Sus scrofa EFNB1 – Ephrin-B1

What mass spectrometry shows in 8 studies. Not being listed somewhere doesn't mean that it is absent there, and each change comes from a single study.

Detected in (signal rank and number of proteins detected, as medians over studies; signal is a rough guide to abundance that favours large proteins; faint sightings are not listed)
stomach fundus | #1400 of 2400 (1 study)
pancreatic ductal organoids | #2800 of 8300 (1 study)
anterior pituitary cells | #2600 of 6400 (1 study)
lung | #2500 of 4600 (1 study)
jejunum | #2300 of 3500 (1 study)
lung | #3900 of 6100 (1 study)
liver | #3800 of 5600 (1 study)
pituitary gland | #4300 of 6400 (1 study)
pancreas | #4800 of 6900 (1 study)